## Trafficking protein particle complex subunit 9 (Trappc9), Rattus norvegicus

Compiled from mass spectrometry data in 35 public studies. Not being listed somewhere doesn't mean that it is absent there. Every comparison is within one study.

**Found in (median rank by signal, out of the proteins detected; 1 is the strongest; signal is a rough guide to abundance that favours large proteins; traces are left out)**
PC12 cells — #1100 of 3900 (1 study)
cerebellum molecular layer — #1300 of 5100 (1 study)
cerebellar white matter — #1300 of 4900 (1 study)
neurointermediate lobe of pituitary — #1900 of 7400 (2 studies, 1600 to 2200)
spinal cord — #2200 of 6700 (2 studies, 2000 to 2500)
frontal cortex — #2100 of 5800 (2 studies, 1300 to 2900)
nucleus accumbens — #2200 of 5900 (2 studies, 2000 to 2500)
hippocampus — #2200 of 5200 (6 studies, 1600 to 2700)
heart — #2700 of 6400 (3 studies, 2600 to 3000)
brain — #2700 of 5700 (2 studies, 2300 to 3000)
INS-1E cells — #3600 of 10000 (1 study)
heart left ventricle — #2100 of 3400 (1 study)
glomerulus — #2900 of 6200 (1 study)
medial prefrontal cortex — #2500 of 4500 (1 study)
trigeminal ganglion — #2600 of 4800 (1 study)
medial amygdala — #2600 of 4500 (1 study)
kidney tubules — #3100 of 5900 (1 study)
cortical neurons — #2800 of 4700 (1 study)
left ventricle — #3300 of 5400 (1 study)
kidney — #3900 of 7600 (2 studies, 3500 to 4300)
left atrium — #3300 of 5600 (1 study)
right ventricle — #3300 of 5300 (1 study)
cultured neuronal cells — #3600 of 6300 (1 study)
right atrium — #3500 of 5700 (1 study)
submandibular gland — #3200 of 4700 (1 study)
NR8383 cells — #3900 of 6000 (1 study)
primitive heart tube — #5000 of 7100 (1 study)

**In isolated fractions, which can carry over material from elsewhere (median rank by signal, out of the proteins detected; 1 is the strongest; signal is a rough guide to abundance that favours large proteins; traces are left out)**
brain, synaptic vesicles — #320 of 3200 (1 study)
frontal cortex, synaptosomes — #1400 of 6700 (1 study)
INS-1E cells, nucleus — #2200 of 9300 (1 study)

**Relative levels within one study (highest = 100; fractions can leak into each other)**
fractions of INS-1E cells: nucleus 100, membranes 51, cytoplasm 48, whole 43

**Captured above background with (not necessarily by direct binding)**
anti-AKAP2 immunoprecipitations from primary rat cardiac fibroblasts | AKAP2 immunoprecipitation vs control IgG | quantified only in AKAP2 IP (n=3)

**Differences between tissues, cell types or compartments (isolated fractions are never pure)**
Rattus norvegicus brain | synaptic vesicle fraction vs synaptosome fraction | 6.6x higher (n=3)
Rattus norvegicus INS-1E cells | nucleus vs total lysate | 2.2x higher (n=3)

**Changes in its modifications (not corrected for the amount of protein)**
S944 phosphorylation (E9PU02): differentiated rat L6 myotubes | hyperosmotic stress vs untreated | 1.6x higher (n=3)